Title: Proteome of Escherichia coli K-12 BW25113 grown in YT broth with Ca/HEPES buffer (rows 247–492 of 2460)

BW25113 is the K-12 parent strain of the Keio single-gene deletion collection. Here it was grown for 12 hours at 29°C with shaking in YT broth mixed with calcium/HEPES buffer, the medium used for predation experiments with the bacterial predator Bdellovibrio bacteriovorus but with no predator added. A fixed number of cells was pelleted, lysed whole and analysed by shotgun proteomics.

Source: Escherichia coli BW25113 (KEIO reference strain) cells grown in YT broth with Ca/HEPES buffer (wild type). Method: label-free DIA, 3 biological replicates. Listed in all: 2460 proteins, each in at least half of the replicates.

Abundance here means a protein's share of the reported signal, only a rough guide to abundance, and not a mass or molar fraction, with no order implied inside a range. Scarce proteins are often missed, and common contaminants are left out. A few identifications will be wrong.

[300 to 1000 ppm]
  accA Acetyl-coenzyme A carboxylase carboxyl transferase subunit alpha
  accB Biotin carboxyl carrier protein of acetyl-CoA carboxylase
  accD Acetyl-coenzyme A carboxylase carboxyl transferase subunit beta
  ackA Acetate kinase
  actP Cation/acetate symporter ActP
  acuI Probable acrylyl-CoA reductase AcuI
  alaS Alanine--tRNA ligase
  alsB D-allose-binding periplasmic protein
  amyA Cytoplasmic alpha-amylase
  ansB L-asparaginase 2
  arcA Aerobic respiration control protein ArcA
  argG Argininosuccinate synthase
  aroK Shikimate kinase 1
  artI Putative ABC transporter arginine-binding protein 2
  asd Aspartate-semialdehyde dehydrogenase
  asnS Asparagine--tRNA ligase
  astD N-succinylglutamate 5-semialdehyde dehydrogenase
  atpH ATP synthase subunit delta
  bamA Outer membrane protein assembly factor BamA
  bamB Outer membrane protein assembly factor BamB
  bamC Outer membrane protein assembly factor BamC
  bamD Outer membrane protein assembly factor BamD
  blc Outer membrane lipoprotein Blc
  carA Carbamoyl phosphate synthase small chain
  cdd Cytidine deaminase
  clpA ATP-dependent Clp protease ATP-binding subunit ClpA
  clpB Chaperone protein ClpB
  clpP ATP-dependent Clp protease proteolytic subunit
  clpX ATP-dependent Clp protease ATP-binding subunit ClpX
  crl Sigma factor-binding protein Crl
  csgD CsgBAC operon transcriptional regulatory protein
  cueO Multicopper oxidase CueO
  curA NADPH-dependent curcumin reductase
  cycA D-serine/D-alanine/glycine transporter
  cydA Cytochrome bd-I ubiquinol oxidase subunit 1
  cyoA Cytochrome bo(3) ubiquinol oxidase subunit 2
  cysP Thiosulfate-binding protein
  cysQ 3'(2'),5'-bisphosphate nucleotidase CysQ
  cysS Cysteine--tRNA ligase
  dacA D-alanyl-D-alanine carboxypeptidase DacA
  dadA D-amino acid dehydrogenase
  dadX Alanine racemase, catabolic
  dapA 4-hydroxy-tetrahydrodipicolinate synthase
  dapB 4-hydroxy-tetrahydrodipicolinate reductase
  degP Periplasmic serine endoprotease DegP
  degQ Periplasmic pH-dependent serine endoprotease DegQ
  deoC Deoxyribose-phosphate aldolase
  dkgA Methylglyoxal reductase DkgA
  dnaJ Chaperone protein DnaJ
  dolP Outer membrane lipoprotein DolP
  dsbA Thiol:disulfide interchange protein DsbA
  eda KHG/KDPG aldolase
  efp Elongation factor P
  elbB Glyoxalase ElbB
  ettA Energy-dependent translational throttle protein EttA
  fabH Beta-ketoacyl-[acyl-carrier-protein] synthase III
  fadB Fatty acid oxidation complex subunit alpha
  fadL Long-chain fatty acid transport protein
  fklB FKBP-type 22 kDa peptidyl-prolyl cis-trans isomerase
  frdB Fumarate reductase iron-sulfur subunit
  fre NAD(P)H-flavin reductase
  ftsZ Cell division protein FtsZ
  fumA Fumarate hydratase class I, aerobic
  fur Ferric uptake regulation protein
  gadC Glutamate/gamma-aminobutyrate antiporter
  galF UTP--glucose-1-phosphate uridylyltransferase
  galM Aldose 1-epimerase
  galU UTP--glucose-1-phosphate uridylyltransferase
  ggt Glutathione hydrolase proenzyme
  ghrB Glyoxylate/hydroxypyruvate reductase B
  glgA Glycogen synthase
  glgX Glycogen debranching enzyme
  glmM Phosphoglucosamine mutase
  glnB Nitrogen regulatory protein P-II 1
  glnK Nitrogen regulatory protein GlnK
  glnS Glutamine--tRNA ligase
  glpD Aerobic glycerol-3-phosphate dehydrogenase
  glpQ Glycerophosphodiester phosphodiesterase, periplasmic
  gltX Glutamate--tRNA ligase
  glyQ Glycine--tRNA ligase alpha subunit
  gmhA Phosphoheptose isomerase
  gpt Xanthine-guanine phosphoribosyltransferase
  greA Transcription elongation factor GreA
  grpE Protein GrpE
  grxB Glutaredoxin 2
  gstB Glutathione S-transferase GstB
  guaB Inosine-5'-monophosphate dehydrogenase
  gyrA DNA gyrase subunit A
  hdhA 7alpha-hydroxysteroid dehydrogenase
  hemL Glutamate-1-semialdehyde 2,1-aminomutase
  hflC Modulator of FtsH protease HflC
  hflK Modulator of FtsH protease HflK
  hfq RNA-binding protein Hfq
  hisJ Histidine-binding periplasmic protein
  hisS Histidine--tRNA ligase
  hldD ADP-L-glycero-D-manno-heptose-6-epimerase
  htpG Chaperone protein HtpG
  ibaG Acid stress protein IbaG
  infA Translation initiation factor IF-1
  infB Translation initiation factor IF-2
  katG Catalase-peroxidase
  lamB Maltoporin
  lepA Elongation factor 4
  leuS Leucine--tRNA ligase
  loiP Metalloprotease LoiP
  lolB Outer-membrane lipoprotein LolB
  lon Lon protease
  lpoB Penicillin-binding protein activator LpoB
  lsrB Autoinducer 2-binding protein LsrB
  lsrG (4S)-4-hydroxy-5-phosphonooxypentane-2,3-dione isomerase
  luxS S-ribosylhomocysteine lyase
  lysS Lysine--tRNA ligase
  lysU Lysine--tRNA ligase, heat inducible
  maeB NADP-dependent malic enzyme
  mak Fructokinase
  malM Maltose operon periplasmic protein
  malP Maltodextrin phosphorylase
  manZ PTS system mannose-specific EIID component
  maoP Macrodomain Ori protein
  map Methionine aminopeptidase
  mdoG Glucans biosynthesis protein G
  menB 1,4-dihydroxy-2-naphthoyl-CoA synthase
  metG Methionine--tRNA ligase
  metK S-adenosylmethionine synthase
  minD Septum site-determining protein MinD
  mipA MltA-interacting protein
  mppA Periplasmic murein peptide-binding protein MppA
  mscS Small-conductance mechanosensitive channel
  msrC Free methionine-R-sulfoxide reductase
  mtlA PTS system mannitol-specific EIICBA component
  mtnN 5'-methylthioadenosine/S-adenosylhomocysteine nucleosidase
  mukB Chromosome partition protein MukB
  murA UDP-N-acetylglucosamine 1-carboxyvinyltransferase
  nadE NH(3)-dependent NAD(+) synthetase
  nagB Glucosamine-6-phosphate deaminase
  narG Respiratory nitrate reductase 1 alpha chain
  narL Nitrate/nitrite response regulator protein NarL
  nfsB Oxygen-insensitive NAD(P)H nitroreductase
  nrdA Ribonucleoside-diphosphate reductase 1 subunit alpha
  nuoC NADH-quinone oxidoreductase subunit C/D
  nuoF NADH-quinone oxidoreductase subunit F
  nuoG NADH-quinone oxidoreductase subunit G
  nuoI NADH-quinone oxidoreductase subunit I
  ompR DNA-binding dual transcriptional regulator OmpR
  ompW Outer membrane protein W
  oppF Oligopeptide transport ATP-binding protein OppF
  pepB Peptidase B
  pepQ Xaa-Pro dipeptidase
  pgl 6-phosphogluconolactonase
  pgm Phosphoglucomutase
  pheS Phenylalanine--tRNA ligase alpha subunit
  phoP Transcriptional regulatory protein PhoP
  pmbA Metalloprotease PmbA
  potD Spermidine/putrescine-binding periplasmic protein
  potF Putrescine-binding periplasmic protein PotF
  poxB Pyruvate dehydrogenase [ubiquinone]
  ppa Inorganic pyrophosphatase
  prlC Oligopeptidase A
  proS Proline--tRNA ligase
  prpC 2-methylcitrate synthase
  prpD 2-methylcitrate dehydratase
  pta Phosphate acetyltransferase
  ptsH Phosphocarrier protein HPr
  purB Adenylosuccinate lyase
  purD Phosphoribosylamine--glycine ligase
  purH Bifunctional purine biosynthesis protein PurH
  purL Phosphoribosylformylglycinamidine synthase
  purM Phosphoribosylformylglycinamidine cyclo-ligase
  purR HTH-type transcriptional repressor PurR
  purT Formate-dependent phosphoribosylglycinamide formyltransferase
  putA Bifunctional protein PutA
  puuE 4-aminobutyrate aminotransferase PuuE
  pykA Pyruvate kinase II
  pyrC Dihydroorotase
  pyrH Uridylate kinase
  qorA Quinone oxidoreductase 1
  raiA Ribosome-associated inhibitor A
  recA Protein RecA
  rfbB dTDP-glucose 4,6-dehydratase 1
  rfbC dTDP-4-dehydrorhamnose 3,5-epimerase
  rhlB ATP-dependent RNA helicase RhlB
  rho Transcription termination factor Rho
  ribE 6,7-dimethyl-8-ribityllumazine synthase
  rne Ribonuclease E
  rob Right origin-binding protein
  rpiA Ribose-5-phosphate isomerase A
  rplW Large ribosomal subunit protein uL23
  rpmH Large ribosomal subunit protein bL34
  rpoD RNA polymerase sigma factor RpoD
  rraA Regulator of ribonuclease activity A
  rraB Regulator of ribonuclease activity B
  sbp Sulfate-binding protein
  sdaA L-serine dehydratase 1
  sdhB Succinate dehydrogenase iron-sulfur subunit
  sdhD Succinate dehydrogenase hydrophobic membrane anchor subunit
  secB Protein-export protein SecB
  selD Selenide, water dikinase
  serA D-3-phosphoglycerate dehydrogenase
  slyB Outer membrane lipoprotein SlyB
  speA Biosynthetic arginine decarboxylase
  speB Agmatinase
  sseA 3-mercaptopyruvate sulfurtransferase
  sthA Soluble pyridine nucleotide transhydrogenase
  suhB Nus factor SuhB
  surA Chaperone SurA
  tabA Toxin-antitoxin biofilm protein TabA
  talA Transaldolase A
  tdh L-threonine 3-dehydrogenase
  thrS Threonine--tRNA ligase
  tktB Transketolase 2
  tmaR Pole-localizer protein TmaR
  tolB Tol-Pal system protein TolB
  trpS Tryptophan--tRNA ligase
  trxB Thioredoxin reductase
  tyrS Tyrosine--tRNA ligase
  uspA Universal stress protein A
  uspE Universal stress protein E
  valS Valine--tRNA ligase
  Y-FGCZCont00406
  yajC Sec translocon accessory complex subunit YajC
  yajG Uncharacterized lipoprotein YajG
  yajQ Nucleotide-binding protein YajQ
  ybaY Uncharacterized lipoprotein YbaY
  ybeZ PhoH-like protein
  ybiB Uncharacterized protein YbiB
  ybjP Uncharacterized lipoprotein YbjP
  yceF 7-methyl-GTP pyrophosphatase
  yceH UPF0502 protein YceH
  ycfP UPF0227 protein YcfP
  ydcJ 2-oxoadipate dioxygenase/decarboxylase
  ydgA Protein YdgA
  ydgH Protein YdgH
  ydjA Putative NAD(P)H nitroreductase YdjA
  yeaD Putative glucose-6-phosphate 1-epimerase
  yebC Probable transcriptional regulatory protein YebC
  yebF Protein YebF
  yeeZ Protein YeeZ
  yeiP Elongation factor P-like protein
  yfiF Uncharacterized tRNA/rRNA methyltransferase YfiF
  ygfZ tRNA-modifying protein YgfZ
  yggE Uncharacterized protein YggE
  yhbO Protein/nucleic acid deglycase 2
  yhbY RNA-binding protein YhbY
  yjdM Protein YjdM
  yncE Uncharacterized protein YncE
  yqjG Glutathionyl-hydroquinone reductase YqjG